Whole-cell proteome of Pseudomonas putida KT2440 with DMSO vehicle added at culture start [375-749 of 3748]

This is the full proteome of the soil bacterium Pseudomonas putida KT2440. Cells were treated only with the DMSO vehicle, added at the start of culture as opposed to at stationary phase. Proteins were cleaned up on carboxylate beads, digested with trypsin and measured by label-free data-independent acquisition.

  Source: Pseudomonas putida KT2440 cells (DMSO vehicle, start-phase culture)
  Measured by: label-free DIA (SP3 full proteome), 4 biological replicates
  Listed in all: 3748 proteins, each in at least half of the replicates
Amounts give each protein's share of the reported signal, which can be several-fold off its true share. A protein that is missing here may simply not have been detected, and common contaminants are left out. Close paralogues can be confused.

symbol	protein_name	amount (%)
regA	Photosynthetic apparatus regulatory protein RegA	0.066
PP_2006	TULIP family P47-like protein	0.066
tolB	Tol-Pal system protein TolB	0.066
minE	Cell division topological specificity factor	0.066
PP_4836	Copper chaperone PCu(A)C	0.066
aspC	Aminotransferase	0.065
thrC	Threonine synthase	0.065
qor-I	Quinone oxidoreductase	0.065
bamA	Outer membrane protein assembly factor BamA	0.065
pgk	Phosphoglycerate kinase	0.064
nuoB	NADH-quinone oxidoreductase subunit B	0.064
PP_2217	Enoyl-CoA hydratase	0.064
leuS	Leucine--tRNA ligase	0.064
argC1	N-acetyl-gamma-glutamyl-phosphate reductase 1	0.064
cysK	Cysteine synthase	0.064
PP_0085	DUF883 domain-containing protein	0.063
pyrG	CTP synthase	0.063
PP_0753	Lipoprotein	0.063
lptB	Lipopolysaccharide export system ATP-binding protein LptB	0.063
pheT	Phenylalanine--tRNA ligase beta subunit	0.063
ssb	Single-stranded DNA-binding protein	0.063
fusB	Elongation factor G 2	0.063
acsA1	Acetyl-coenzyme A synthetase 1	0.062
PP_2907	DNA-binding response regulator	0.062
glmM	Phosphoglucosamine mutase	0.062
dsbA	Thiol:disulfide interchange protein	0.062
hslO	33 kDa chaperonin	0.062
PP_5391	Uncharacterized protein	0.061
PP_4760	Alcohol dehydrogenase, zinc-containing	0.061
glnS	Glutamine--tRNA ligase	0.06
pagL-II	Lipid A deacylase	0.06
mmsA-I	Methylmalonate-semialdehyde dehydrogenase	0.06
bkdB	Dihydrolipoamide acetyltransferase component of pyruvate dehydrogenase complex	0.06
ileS	Isoleucine--tRNA ligase	0.06
cyoA	Ubiquinol oxidase subunit 2	0.059
accA	Acetyl-coenzyme A carboxylase carboxyl transferase subunit alpha	0.059
pyrC	Dihydroorotase	0.059
gcd	Quinoprotein glucose dehydrogenase	0.059
gltD	Glutamate synthase (NADPH) beta subunit	0.059
pgi1	Glucose-6-phosphate isomerase 1	0.059
PP_5365	Fatty acid methyltransferase	0.059
purF	Amidophosphoribosyltransferase	0.059
PP_1661	Dehydrogenase subunit	0.059
PP_3443	Glyceraldehyde-3-phosphate dehydrogenase	0.058
PP_5392	Beta-propeller fold lactonase family protein	0.058
argS	Arginine--tRNA ligase	0.058
leuC	3-isopropylmalate dehydratase large subunit	0.058
urtA	Urea ABC transporter, periplasmic protein	0.058
mmsB	3-hydroxyisobutyrate dehydrogenase	0.057
speA	Biosynthetic arginine decarboxylase	0.057
PP_2947	Transcriptional regulator MvaT, P16 subunit	0.057
glpE	Thiosulfate sulfurtransferase GlpE	0.057
PP_0750	Aminopeptidase	0.057
argJ	Arginine biosynthesis bifunctional protein ArgJ	0.057
nuoI	NADH-quinone oxidoreductase subunit I	0.057
mreB	Cell shape-determining protein MreB	0.056
glk	Glucokinase	0.056
hisA	1-(5-phosphoribosyl)-5-[(5-phosphoribosylamino)methylideneamino] imidazole-4-carboxamide isomerase	0.056
PP_0122	DUF2782 domain-containing protein	0.056
cobW	Protein CobW	0.055
alaA	Glutamate-pyruvate aminotransferase	0.055
suhB	Inositol-1-monophosphatase	0.055
recA	Protein RecA	0.055
yajC	Sec translocon accessory complex subunit YajC	0.054
lptE	LPS-assembly lipoprotein LptE	0.054
cheY	Response regulator for chemotactic signal transduction	0.054
cysH	Adenosine 5'-phosphosulfate reductase	0.054
PP_2292	Apea-like HEPN domain-containing protein	0.054
fklB-II	Peptidyl-prolyl cis-trans isomerase	0.054
iscS	Cysteine desulfurase IscS	0.054
gcvH1	Glycine cleavage system H protein 1	0.054
prc	Tail-specific protease prc	0.054
fumC	Fumarate hydratase class II	0.054
yihS	Aldose-ketose isomerase	0.054
tyrS	Tyrosine--tRNA ligase	0.053
PP_1503	DUF4398 domain-containing protein	0.053
PP_3765	H-NS family protein MvaT	0.053
fklB-I	Peptidyl-prolyl cis-trans isomerase	0.053
pydP	PydP transporter, NCS1 nucleoside transporter family	0.053
gloA	Lactoylglutathione lyase	0.053
secD	Protein translocase subunit SecD	0.053
PP_1238	Lipoprotein	0.053
gltK	Glutamate / aspartate ABC transporter-permease subunit	0.053
pheS	Phenylalanine--tRNA ligase alpha subunit	0.053
PP_0168	Surface adhesion protein	0.052
pheA	Bifunctional chorismate mutase/prephenate dehydratase	0.052
purD	Phosphoribosylamine--glycine ligase	0.052
argH	Argininosuccinate lyase	0.052
PP_0202	CBS domain-containing protein	0.052
acnA-I	Aconitate hydratase	0.052
cioA	Ubiquinol oxidase subunit I, cyanide insensitive	0.052
PP_1659	Cytochrome C	0.052
purM	Phosphoribosylformylglycinamidine cyclo-ligase	0.052
pyrH	Uridylate kinase	0.051
PP_3232	Acetyltransferase, GNAT family	0.051
hisD	Histidinol dehydrogenase	0.051
hfq	RNA-binding protein Hfq	0.051
PP_2105	DUF883 domain-containing protein	0.051
secB	Protein-export protein SecB	0.051
mucB	Sigma factor AlgU regulatory protein MucB	0.051
PP_3691	DNA helicase-related protein	0.051
astE	Succinylglutamate desuccinylase	0.051
katA	Catalase	0.051
purB	Adenylosuccinate lyase	0.051
ychF	Ribosome-binding ATPase YchF	0.051
PP_0396	UPF0229 protein PP_0396	0.05
hom	Homoserine dehydrogenase	0.05
catA-I	catechol 1,2-dioxygenase	0.05
gatB	Aspartyl/glutamyl-tRNA(Asn/Gln) amidotransferase subunit B	0.05
fadE	Acyl-coenzyme A dehydrogenase	0.05
spuF	Spermidine/putrescine import ATP-binding protein PotA	0.05
hemL	Glutamate-1-semialdehyde 2,1-aminomutase	0.05
bamB	Outer membrane protein assembly factor BamB	0.05
PP_1352	Nucleotide-binding protein PP_1352	0.05
mqo1	Probable malate:quinone oxidoreductase 1	0.049
dacA	serine-type D-Ala-D-Ala carboxypeptidase	0.049
PP_4910	Histidine kinase	0.049
PP_2304	Peptidyl-prolyl cis-trans isomerase D	0.049
murE	UDP-N-acetylmuramoyl-L-alanyl-D-glutamate--2,6-diaminopimelate ligase	0.049
gltX	Glutamate--tRNA ligase	0.049
PP_3787	Beta-ketoacyl-[acyl-carrier-protein] synthase III N-terminal domain-containing protein	0.048
rpoD	RNA polymerase sigma factor RpoD	0.048
deaD	ATP-dependent RNA helicase DeaD	0.048
PP_4203	Electron transfer flavoprotein-ubiquinone oxidoreductase	0.048
glyQ	Glycine--tRNA ligase alpha subunit	0.048
gyrB	DNA gyrase subunit B	0.048
PP_1157	Acetolactate synthase	0.048
fabA	3-hydroxydecanoyl-[acyl-carrier-protein] dehydratase	0.048
PP_4684	Aminoglycoside phosphotransferase domain-containing protein	0.048
purU-II	Formyltetrahydrofolate deformylase	0.048
cbcX	Choline / betaine / carnitine ABC transporter-substrate binding protein	0.048
rmf	Ribosome modulation factor	0.048
PP_0086	Dodecin flavoprotein	0.047
PP_0564	DUF2333 family protein	0.047
ffh	Signal recognition particle protein	0.047
PP_2396	DUF4174 domain-containing protein	0.047
ydfG	3-hydroxy acid dehydrogenase, NADP-dependent / malonic semialdehyde reductase	0.047
ddlB	D-alanine--D-alanine ligase B	0.047
dapF	Diaminopimelate epimerase	0.047
aldB-II	Aldehyde dehydrogenase	0.047
sbp-I	Sulfate ABC transporter	0.046
ihfA	Integration host factor subunit alpha	0.046
dppA-III	Dipeptide ABC transporter-periplasmic binding protein	0.046
PP_0576	Lipoprotein	0.046
trpE	Anthranilate synthase component 1	0.046
PP_1663	Dehydrogenase	0.046
gcvH2	Glycine cleavage system H protein 2	0.046
rnr	Ribonuclease R	0.046
dksA	RNA polymerase-binding transcription factor DksA	0.046
ctpA	Carboxy-terminal-processing protease	0.046
coaD	Phosphopantetheine adenylyltransferase	0.046
PP_3777	Methyltransferase domain-containing protein	0.046
nuoH	NADH-quinone oxidoreductase subunit H	0.046
ivd	Isovaleryl-CoA dehydrogenase	0.046
ompR	Two-component system DNA-binding response transcriptional dual regulator	0.046
yidC	Membrane protein insertase YidC	0.046
PP_3127	Exopolysaccharide transport protein	0.046
metZ	O-succinylhomoserine sulfhydrylase	0.046
secY	Protein translocase subunit SecY	0.046
PP_4545	Beta-ketodecanoyl-(Acyl-carrier-protein) synthase	0.045
PP_1184	Dienelactone hydrolase family protein	0.045
PP_4975	Long-chain acyl-CoA thioester hydrolase family protein	0.045
PP_4054	DUF2934 domain-containing protein	0.045
PP_0658	Homocysteine S-methyltransferase family protein	0.045
gnuK	Gluconokinase	0.045
prfB	Peptide chain release factor 2	0.045
hisB	Imidazoleglycerol-phosphate dehydratase	0.045
PP_5267	Cytochrome c5	0.044
hpd	4-hydroxyphenylpyruvate dioxygenase	0.044
rdgC	Recombination-associated protein RdgC	0.044
fimV	Motility protein fimV	0.044
PP_4573	ATPase, AAA family	0.044
tpx	Thiol peroxidase	0.044
algQ	Transcriptional regulatory protein AlgQ	0.044
PP_1752	Polyphosphate kinase-2-related domain-containing protein	0.044
gltJ	Glutamate / aspartate ABC transporter-permease subunit	0.044
algR	Positive alginate biosynthesis regulatory protein	0.044
acnA-II	aconitate hydratase	0.044
gshA	Glutamate--cysteine ligase	0.044
rpiA	Ribose-5-phosphate isomerase A	0.044
PP_4379	Beta-ketoacyl-acyl-carrier-protein synthase I	0.044
glmU	Bifunctional protein GlmU	0.044
PP_4642	Cyclic diguanosine monophosphate-binding protein	0.044
ccoP-I	Cbb3-type cytochrome c oxidase subunit	0.044
nadE	NH(3)-dependent NAD(+) synthetase	0.044
clpA	ATP-dependent serine protease	0.043
yjiY	Transporter	0.043
PP_2238	Metallopeptidase	0.043
sthA	Soluble pyridine nucleotide transhydrogenase	0.043
galP-II	Porin-like protein	0.043
hrpA	ATP-dependent helicase HrpA	0.043
alaC	Aminotransferase	0.042
PP_4972	MAPEG family protein	0.042
PP_0680	endopeptidase La	0.042
PP_1246	Uncharacterized protein	0.042
PP_2099	DUF469 domain-containing protein	0.042
PP_4593	DUF465 domain-containing protein	0.042
iscU	Iron-sulfur cluster assembly scaffold protein IscU	0.042
PP_3492	Short-chain acyl-CoA dehydrogenase	0.042
ycaC-I	Hydrolase	0.042
PP_4552	MaoC-like domain-containing protein	0.042
mcpQ	Methyl-accepting chemotaxis protein McpQ	0.042
minD	Septum site-determining protein MinD	0.041
patD	Medium chain aldehyde dehydrogenase	0.041
PP_1325	Lipoprotein	0.041
PP_2364	Peptidase M14 carboxypeptidase A domain-containing protein	0.041
rpsO	Small ribosomal subunit protein uS15	0.041
cysS	Cysteine--tRNA ligase	0.041
cheB1	Protein-glutamate methylesterase/protein-glutamine glutaminase of group 1 operon	0.041
ansB	Glutaminase-asparaginase	0.041
nadC	nicotinate-nucleotide diphosphorylase (carboxylating)	0.04
PP_0017	Transcriptional regulator	0.04
dcd	dCTP deaminase	0.04
hisS	Histidine--tRNA ligase	0.04
PP_1555	Phage integrase	0.04
PP_5737	Uncharacterized protein	0.04
rfbD	dTDP-4-dehydrorhamnose reductase	0.04
PP_3145	DUF3313 domain-containing protein	0.04
PP_0412	Polyamine ABC transporter, periplasmic polyamine-binding protein	0.039
PP_1786	Glycosyl transferase	0.039
tldD	Protease involved in Microcin B17 maturation and in sensitivity to the DNA gyrase inhibitor LetD	0.039
xpt	Xanthine phosphoribosyltransferase	0.039
PP_0640	ATPase AAA-type core domain-containing protein	0.039
opgH	Glucans biosynthesis glucosyltransferase H	0.039
pmbA	Regulatory protease	0.039
PP_0742	Renalase	0.039
pyrR	Pyrimidine operon regulatory protein/uracil phosphoribosyltransferase	0.039
opdT-I	Tyrosine-specific outer membrane porin D	0.039
algC	Phosphomannomutase/phosphoglucomutase	0.039
treZ	Malto-oligosyltrehalose trehalohydrolase	0.039
kdsA2	2-dehydro-3-deoxyphosphooctonate aldolase 2	0.038
slyD	Peptidyl-prolyl cis-trans isomerase	0.038
PP_2164	PilZ domain-containing protein	0.038
PP_3157	histidinol-phosphatase	0.038
spuB	Glutamylpolyamine synthetase	0.038
fliN	Flagellar motor switch protein FliN	0.038
lptA	Lipopolysaccharide export system protein LptA	0.038
murF	UDP-N-acetylmuramoyl-tripeptide--D-alanyl-D-alanine ligase	0.038
secF	Protein-export membrane protein SecF	0.038
nusB	Transcription antitermination protein NusB	0.038
lpxD	UDP-3-O-acylglucosamine N-acyltransferase	0.038
prpF	Aconitate isomerase	0.037
PP_0573	ShlB/FhaC/HecB family hemolysin secretion/activation protein	0.037
hupN	DNA-binding protein HU, form N	0.037
hisF	Imidazole glycerol phosphate synthase subunit HisF	0.037
nuoE	NADH-quinone oxidoreductase subunit E	0.037
upp	Uracil phosphoribosyltransferase	0.037
dapD	2,3,4,5-tetrahydropyridine-2,6-dicarboxylate N-succinyltransferase	0.037
ptxB	Phosphonate transport system-binding protein	0.037
PP_3662	AMP nucleosidase	0.037
gshB	Glutathione synthetase	0.037
mqo2	Probable malate:quinone oxidoreductase 2	0.037
hisG	ATP phosphoribosyltransferase	0.037
prlC	oligopeptidase A	0.037
rng	Endoribonuclease G (RNAse G)	0.037
nfuA	Fe/S biogenesis protein NfuA	0.037
PP_1720	Alcohol dehydrogenase, zinc-containing	0.037
spuC-II	Polyamine:pyruvate transaminase	0.037
lon-I	Lon protease	0.036
PP_3404	AB hydrolase-1 domain-containing protein	0.036
bkdAB	Branched-chain alpha-keto acid dehydrogenase complex, beta subunit	0.036
ptxD	Phosphonate dehydrogenase	0.036
fliY	Periplasmic cystine-binding protein	0.036
glnG	DNA-binding transcriptional regulator NtrC	0.036
allE	S-ureidoglycine aminohydrolase	0.036
ribAB-I	3,4-dihydroxy-2-butanone 4-phosphate synthase	0.036
ftsH	ATP-dependent zinc metalloprotease FtsH	0.036
rlmI	Ribosomal RNA large subunit methyltransferase I	0.036
pcaD	3-oxoadipate enol-lactonase 2	0.035
ycgR	Flagellar brake protein YcgR	0.035
PP_2132	Universal stress protein	0.035
kdsA1	2-dehydro-3-deoxyphosphooctonate aldolase 1	0.035
PP_0759	Peptidase M48 domain-containing protein	0.035
PP_0203	Dipeptidase	0.035
rhdA	Sulfurtransferase	0.035
lolA	Outer-membrane lipoprotein carrier protein	0.035
PP_4521	Aerotaxis receptor	0.035
hinT	Aminoacyl-adenylate hydrolase/purine nucleoside phosphoramidase	0.035
der	GTPase Der	0.035
ccoO-II	Cytochrome c oxidase subunit, cbb3-type	0.035
lptD	LPS-assembly protein LptD	0.035
PP_4856	Bacterioferritin	0.035
PP_5077	SPOR domain-containing protein	0.035
vacJ	VacJ lipoprotein	0.035
pntB	NAD(P) transhydrogenase subunit beta	0.035
PP_1791	Aldolase/synthase	0.035
purE	N5-carboxyaminoimidazole ribonucleotide mutase	0.035
csrA	Translational regulator CsrA	0.035
pilH	Protein PilH	0.034
spuE	Spermidine/putrescine ABC transporter-periplasmic subunit	0.034
PP_0971	SnoaL-like domain-containing protein	0.034
hscA	Chaperone protein HscA homolog	0.034
hisC	Histidinol-phosphate aminotransferase	0.034
PP_0189	Heme biosynthesis protein	0.034
gltL	Glutamate / aspartate ABC transporter-ATP binding subunit	0.034
pdxJ	Pyridoxine 5'-phosphate synthase	0.034
cspD	Cold shock-like protein CspD	0.034
ttgA	Probable efflux pump periplasmic linker TtgA	0.034
PP_2306	Lipoprotein	0.034
PP_0777	Glutathione peroxidase	0.034
PP_1113	Pyridoxal-phosphate dependent enzyme family protein	0.034
PP_3289	Acetyltransferase, GNAT family	0.034
glnE	Bifunctional glutamine synthetase adenylyltransferase/adenylyl-removing enzyme	0.034
rapA	RNA polymerase-associated protein RapA	0.034
PP_1389	Oxaloacetate decarboxylase	0.034
folD2	Bifunctional protein FolD 2	0.034
ltaE	L-threonine aldolase	0.033
PP_4032	Outer membrane lipoprotein Blc	0.033
dppA-IV	Periplasmic dipeptide transport protein	0.033
PP_4393	Chemotaxis protein	0.033
ggt	Glutathione hydrolase proenzyme	0.033
PP_4983	Amine oxidase	0.033
lepA	Elongation factor 4	0.033
pcnB	Poly(A) polymerase I	0.033
PP_5174	Efflux membrane fusion protein, RND family	0.033
PP_2867	Pyridine nucleotide-disulphide oxidoreductase family protein	0.033
ppkB	ADP/GDP-polyphosphate phosphotransferase	0.033
cheA	Chemotaxis protein CheA	0.033
serB	Phosphoserine phosphatase	0.033
PP_3768	Shikimate 5-dehydrogenase	0.033
ugpQ	Glycerophosphoryl diester phosphodiesterase	0.033
PP_1358	Heme iron utilization protein	0.033
aroC	Chorismate synthase	0.033
gloB	Hydroxyacylglutathione hydrolase	0.033
atpH	ATP synthase subunit delta	0.033
hmgB	fumarylacetoacetase	0.032
PP_2536	Glutathione S-transferase family protein	0.032
mlaD	Phospholipid ABC transporter binding protein	0.032
PP_2037	Aldolase	0.032
PP_3135	Glycosyl transferase	0.032
nrdB	Ribonucleoside-diphosphate reductase subunit beta	0.032
PP_4817	MaoC domain protein	0.032
hbd	3-hydroxybutyryl-CoA dehydrogenase	0.032
PP_2081	Putative phosphoenolpyruvate synthase regulatory protein	0.032
PP_3496	Endoribonuclease L-PSP	0.032
ycfJ	Regulator of flagellation	0.031
PP_2215	Acetyl-CoA acetyltransferase	0.031
plpB	NLPA lipoprotein	0.031
thiC	Phosphomethylpyrimidine synthase	0.031
ccoP-II	Cbb3-type cytochrome c oxidase subunit	0.031
astA-I	Arginine N-succinyltransferase, subunit beta	0.031
argF	Ornithine carbamoyltransferase	0.031
actP-I	Acetate permease	0.031
PP_4570	Aspartyl/asparaginy/proline hydroxylase domain-containing protein	0.031
proB	Glutamate 5-kinase	0.031
puuD	Uricase/urate oxidase	0.031
PP_5648	Lipoprotein	0.031
PP_1111	Synthetase	0.031
gpsA	Glycerol-3-phosphate dehydrogenase [NAD(P)+]	0.031
murC	UDP-N-acetylmuramate--L-alanine ligase	0.031
PP_2370	DUF934 domain-containing protein	0.03
PP_4923	Outer membrane efflux protein	0.03
murG	UDP-N-acetylglucosamine--N-acetylmuramyl-(pentapeptide) pyrophosphoryl-undecaprenol N-acetylglucosamine transferase	0.03
PP_5175	HlyD family secretion protein	0.03
hisZ	ATP phosphoribosyltransferase regulatory subunit	0.03
PP_0592	Oxidoreductase, short chain dehydrogenase/reductase family	0.03
hemC	Porphobilinogen deaminase	0.03
topA	DNA topoisomerase 1	0.029
PP_2853	Transporter	0.029
gcvT	Aminomethyltransferase	0.029
katE	Catalase	0.029
bamE	Outer membrane protein assembly factor BamE	0.029
phaA	Poly(3-hydroxyalkanoate) polymerase 1	0.029
PP_4316	D-isomer specific 2-hydroxyacid dehydrogenase family protein	0.029
PP_3781	Oxygen-independent Coproporphyrinogen III oxidase family protein	0.029
pdxH	Pyridoxine/pyridoxamine 5'-phosphate oxidase	0.029
PP_5039	DUF924 domain-containing protein	0.029
mfd	Transcription-repair-coupling factor	0.029
PP_3988	ATP-binding protein	0.029
PP_2121	Lipoprotein	0.029
fdxA	Ferredoxin 1	0.029
PP_1122	OmpA family protein	0.029
map	Methionine aminopeptidase	0.029
proI	Pyrroline-5-carboxylate reductase	0.029
ribE	Riboflavin synthase	0.029